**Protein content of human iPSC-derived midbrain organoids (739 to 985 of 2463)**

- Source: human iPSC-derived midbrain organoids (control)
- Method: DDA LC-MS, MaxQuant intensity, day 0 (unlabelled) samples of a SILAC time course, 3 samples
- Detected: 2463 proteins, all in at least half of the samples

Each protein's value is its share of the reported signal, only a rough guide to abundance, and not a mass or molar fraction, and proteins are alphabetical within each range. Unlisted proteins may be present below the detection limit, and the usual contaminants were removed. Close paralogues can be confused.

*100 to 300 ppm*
ABI2 (Abl interactor 2); ALDH18A1 (Delta-1-pyrroline-5-carboxylate synthase); ALDH1B1 (Aldehyde dehydrogenase X, mitochondrial); AP1G1 (AP-1 complex subunit gamma-1); CAMKV (CaM kinase-like vesicle-associated protein); CASK (Peripheral plasma membrane protein CASK); CRK (Adapter molecule crk); CYB5R3 (NADH-cytochrome b5 reductase 3); DTD1 (D-aminoacyl-tRNA deacylase 1); EHD1 (EH domain-containing protein 1); EPB41 (Protein 4.1); EPB41L3 (Band 4.1-like protein 3); EZR (Ezrin); GAA (Lysosomal alpha-glucosidase); GPHN (Gephyrin); GSS (Glutathione synthetase); LRRC40 (Leucine-rich repeat-containing protein 40); NCKAP1 (Nck-associated protein 1); NECAB2 (N-terminal EF-hand calcium-binding protein 2); PALM (Paralemmin-1); PRPF8 (Pre-mRNA-processing-splicing factor 8); RANGAP1 (Ran GTPase-activating protein 1); RBM4 (RNA-binding protein 4); RPS8 (Small ribosomal subunit protein eS8); SRP72 (Signal recognition particle subunit SRP72); SRRM2 (Serine/arginine repetitive matrix protein 2); SRSF10 (Serine/arginine-rich splicing factor 10); SRSF3 (Serine/arginine-rich splicing factor 3); SUPT16H (FACT complex subunit SPT16); SYNJ1 (Synaptojanin-1).
TPM3 (Tropomyosin alpha-3 chain); TPP1 (Tripeptidyl-peptidase 1); TRIO (Triple functional domain protein).

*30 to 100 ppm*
AASDHPPT (L-aminoadipate-semialdehyde dehydrogenase-phosphopantetheinyl transferase); ACIN1 (Apoptotic chromatin condensation inducer in the nucleus); ACO1 (Cytoplasmic aconitate hydratase); ACP1 (Low molecular weight phosphotyrosine protein phosphatase); ACTL6B (Actin-like protein 6B); ACYP1 (Acylphosphatase-1); AKR7A2 (Aflatoxin B1 aldehyde reductase member 2); ALDH5A1 (Succinate-semialdehyde dehydrogenase, mitochondrial); ALDH9A1 (4-trimethylaminobutyraldehyde dehydrogenase); AP2M1 (AP-2 complex subunit mu); AP3B2 (AP-3 complex subunit beta-2); APP (Amyloid-beta precursor protein); ARCN1 (Coatomer subunit delta); ARF4 (ADP-ribosylation factor 4); ARL8A (ADP-ribosylation factor-like protein 8A); ATP1A1 (Sodium/potassium-transporting ATPase subunit alpha-1); ATP1B3 (Sodium/potassium-transporting ATPase subunit beta-3); ATP2A2 (Sarcoplasmic/endoplasmic reticulum calcium ATPase 2); ATP5F1D (ATP synthase F(1) complex subunit delta, mitochondrial); ATP6V0A1 (V-type proton ATPase 116 kDa subunit a 1); ATXN2L (Ataxin-2-like protein); BAG6 (Large proline-rich protein BAG6); BCLAF1 (Bcl-2-associated transcription factor 1); CACNA2D2 (Voltage-dependent calcium channel subunit alpha-2/delta-2); CADM2 (Cell adhesion molecule 2).
CADPS (Calcium-dependent secretion activator 1); CAMK2B (Calcium/calmodulin-dependent protein kinase type II subunit beta); CBX1 (Chromobox protein homolog 1); CDS2 (Phosphatidate cytidylyltransferase 2); CHMP4B (Charged multivesicular body protein 4b); CKMT1A (Creatine kinase U-type, mitochondrial); CLTB (Clathrin light chain B); CMAS (N-acylneuraminate cytidylyltransferase); CNRIP1 (CB1 cannabinoid receptor-interacting protein 1); COL18A1 (Collagen alpha-1(XVIII) chain); COL4A2 (Collagen alpha-2(IV) chain); COPG2 (Coatomer subunit gamma-2); COPS3 (COP9 signalosome complex subunit 3); COPS5 (COP9 signalosome complex subunit 5); COPS6 (COP9 signalosome complex subunit 6); COPS8 (COP9 signalosome complex subunit 8); CSDE1 (Cold shock domain-containing protein E1); CTNNA1 (Catenin alpha-1); CTPS1 (CTP synthase 1); CTTN (Src substrate cortactin); CUL4B (Cullin-4B); DAZAP1 (DAZ-associated protein 1); DCC (Netrin receptor DCC); DCTN4 (Dynactin subunit 4); DDX19B (ATP-dependent RNA helicase DDX19B).
DECR1 (2,4-dienoyl-CoA reductase [(3E)-enoyl-CoA-producing], mitochondrial); DEK (Protein DEK); DLAT (Dihydrolipoyllysine-residue acetyltransferase component of pyruvate dehydrogenase complex, mitochondrial); DNM1 (Dynamin-1); DSTN (Destrin); EGLN1 (Egl nine homolog 1); EIF3B (Eukaryotic translation initiation factor 3 subunit B); EIF3F (Eukaryotic translation initiation factor 3 subunit F); EIF3J (Eukaryotic translation initiation factor 3 subunit J); EIF4B (Eukaryotic translation initiation factor 4B); ELAVL3 (ELAV-like protein 3); EML4 (Echinoderm microtubule-associated protein-like 4); ERC1 (ELKS/Rab6-interacting/CAST family member 1); ERGIC1 (Endoplasmic reticulum-Golgi intermediate compartment protein 1); ERH (Enhancer of rudimentary homolog); ERO1A (ERO1-like protein alpha); ERP44 (Endoplasmic reticulum resident protein 44); ESD (S-formylglutathione hydrolase); EWSR1 (RNA-binding protein EWS); FAF2 (FAS-associated factor 2); FARP1 (FERM, ARHGEF and pleckstrin domain-containing protein 1); FARSA (Phenylalanine--tRNA ligase alpha subunit); FMNL2 (Formin-like protein 2); FTH1 (Ferritin heavy chain); FTL (Ferritin light chain).
FUCA1 (Tissue alpha-L-fucosidase); FXR1 (RNA-binding protein FXR1); FYN (Tyrosine-protein kinase Fyn); G6PD (Glucose-6-phosphate 1-dehydrogenase); GART (Trifunctional purine biosynthetic protein adenosine-3); GDAP1 (Ganglioside-induced differentiation-associated protein 1); GET3 (ATPase GET3); GNA11 (Guanine nucleotide-binding protein subunit alpha-11); GNL1 (Guanine nucleotide-binding protein-like 1); GPRIN1 (G protein-regulated inducer of neurite outgrowth 1); GPS1 (COP9 signalosome complex subunit 1); GPSM1 (G-protein-signaling modulator 1); GRB2 (Growth factor receptor-bound protein 2); GRIPAP1 (GRIP1-associated protein 1); GSK3A (Glycogen synthase kinase-3 alpha); GSTM3 (Glutathione S-transferase Mu 3); H1-2 (Histone H1.2); H2AZ2/H2AZ1 (Histone H2A.V); HDGFL2 (Hepatoma-derived growth factor-related protein 2); HDLBP (Vigilin); HIP1 (Huntingtin-interacting protein 1); HMGB3 (High mobility group protein B3); HSPB1 (Heat shock protein beta-1); IARS1 (Isoleucine--tRNA ligase, cytoplasmic); IGF2BP3 (Insulin-like growth factor 2 mRNA-binding protein 3).
IGSF3 (Immunoglobulin superfamily member 3); IMPA1 (Inositol monophosphatase 1); ISOC1 (Isochorismatase domain-containing protein 1); ITSN1 (Intersectin-1); KIF2A (Kinesin-like protein KIF2A); KPNA4 (Importin subunit alpha-3); LANCL1 (Glutathione S-transferase LANCL1); LARS1 (Leucine--tRNA ligase, cytoplasmic); LETM1 (Mitochondrial proton/calcium exchanger protein); LGALS3BP (Galectin-3-binding protein); LRP1 (Prolow-density lipoprotein receptor-related protein 1); LRRC4B (Leucine-rich repeat-containing protein 4B); LSM14B (Protein LSM14 homolog B); LTA4H (Leukotriene A-4 hydrolase); MAP1LC3B/MAP1LC3B2 (Microtubule-associated protein 1 light chain 3 beta); MAP1S (Microtubule-associated protein 1S); MAP2K2 (Dual specificity mitogen-activated protein kinase kinase 2); MAP4K4 (Mitogen-activated protein kinase kinase kinase kinase 4); MAT2A (S-adenosylmethionine synthase isoform type-2); NADK2 (NAD kinase 2, mitochondrial); NCAM2 (Neural cell adhesion molecule 2); NCDN (Neurochondrin); NDRG4 (Protein NDRG4); NDUFS3 (NADH dehydrogenase [ubiquinone] iron-sulfur protein 3, mitochondrial); NEGR1 (Neuronal growth regulator 1).
NLGN2 (Neuroligin-2); NNT (NAD(P) transhydrogenase, mitochondrial); NUDT3 (Diphosphoinositol polyphosphate phosphohydrolase 1); OGDH (2-oxoglutarate dehydrogenase complex component E1); OXSR1 (Serine/threonine-protein kinase OSR1); P4HA1 (Prolyl 4-hydroxylase subunit alpha-1); PABPC4 (Polyadenylate-binding protein 4); PABPN1 (Polyadenylate-binding protein 2); PACS1 (Phosphofurin acidic cluster sorting protein 1); PAK3 (Serine/threonine-protein kinase PAK 3); PCCA (Propionyl-CoA carboxylase alpha chain, mitochondrial); PDHA1 (Pyruvate dehydrogenase E1 component subunit alpha, somatic form, mitochondrial); PDHB (Pyruvate dehydrogenase E1 component subunit beta, mitochondrial); PDXK (Pyridoxal kinase); PDXP (Chronophin); PFAS (Phosphoribosylformylglycinamidine synthase); PFDN2 (Prefoldin subunit 2); PIP4K2B (Phosphatidylinositol 5-phosphate 4-kinase type-2 beta); PITPNA (Phosphatidylinositol transfer protein alpha isoform); PLAA (Phospholipase A-2-activating protein); PLCG1 (1-phosphatidylinositol 4,5-bisphosphate phosphodiesterase gamma-1); PLIN3 (Perilipin-3); PLPPR3 (Phospholipid phosphatase-related protein type 3); PLXNA1 (Plexin-A1); PNN (Pinin).
PPA2 (Inorganic pyrophosphatase 2, mitochondrial); PPM1G (Protein phosphatase 1G); PPME1 (Protein phosphatase methylesterase 1); PPP1R9B (Neurabin-2); PPP5C (Serine/threonine-protein phosphatase 5); PRCP (Lysosomal Pro-X carboxypeptidase); PRDX4 (Peroxiredoxin-4); PRKACB (cAMP-dependent protein kinase catalytic subunit beta); PRPS1 (Ribose-phosphate pyrophosphokinase 1); PRPSAP2 (Phosphoribosyl pyrophosphate synthase-associated protein 2); PRUNE1 (Exopolyphosphatase PRUNE1); PSMB2 (Proteasome subunit beta type-2); PSMB4 (Proteasome subunit beta type-4); PTPN11 (Tyrosine-protein phosphatase non-receptor type 11); PXDN (Peroxidasin homolog); QDPR (Dihydropteridine reductase); RAB18 (Ras-related protein Rab-18); RAB3D (Ras-related protein Rab-3D); RABEP1 (Rab GTPase-binding effector protein 1); RBM12 (RNA-binding protein 12); RBM25 (RNA-binding protein 25); RBM39 (RNA-binding protein 39); RNH1 (Ribonuclease inhibitor); SAE1 (SUMO-activating enzyme subunit 1); SART3 (Spliceosome associated factor 3, U4/U6 recycling protein).
SDCBP (Syntenin-1); SF1 (Splicing factor 1); SH3GL1 (Endophilin-A2); SH3GLB1 (Endophilin-B1); SH3GLB2 (Endophilin-B2); SLC25A4 (ADP/ATP translocase 1); SMARCE1 (SWI/SNF-related matrix-associated actin-dependent regulator of chromatin subfamily E member 1); SMC1A (Structural maintenance of chromosomes protein 1A); SNRNP70 (U1 small nuclear ribonucleoprotein 70 kDa); SNRPA1 (U2 small nuclear ribonucleoprotein A'); SOD1 (Superoxide dismutase [Cu-Zn]); SRGAP2 (SLIT-ROBO Rho GTPase-activating protein 2); SRGAP3 (SLIT-ROBO Rho GTPase-activating protein 3); SRRT (Serrate RNA effector molecule homolog); SRSF5 (Serine/arginine-rich splicing factor 5); SSBP1 (Single-stranded DNA-binding protein, mitochondrial); TFRC (Transferrin receptor protein 1); THUMPD1 (THUMP domain-containing protein 1); TIA1 (Cytotoxic granule associated RNA binding protein TIA1); TIPRL (TIP41-like protein); TMEM132A (Transmembrane protein 132A); TNPO2 (Transportin-2); TPBG (Trophoblast glycoprotein); TXN (Thioredoxin); U2AF1 (Splicing factor U2AF 35 kDa subunit).
UBA6 (Ubiquitin-like modifier-activating enzyme 6); UBE2K (Ubiquitin-conjugating enzyme E2 K); UBE2V1 (Ubiquitin-conjugating enzyme E2 variant 1); UBE3A (Ubiquitin-protein ligase E3A); USP15 (Ubiquitin carboxyl-terminal hydrolase 15); USP47 (Ubiquitin carboxyl-terminal hydrolase 47); USP9X (Ubiquitin carboxyl-terminal hydrolase 9X); VANGL2 (Vang-like protein 2); WASF1 (Actin-binding protein WASF1); WDR87 (WD repeat-containing protein 87); XPO7 (Exportin-7); YKT6 (Synaptobrevin homolog YKT6); ZNF207 (BUB3-interacting and GLEBS motif-containing protein ZNF207); ZYX (Zyxin).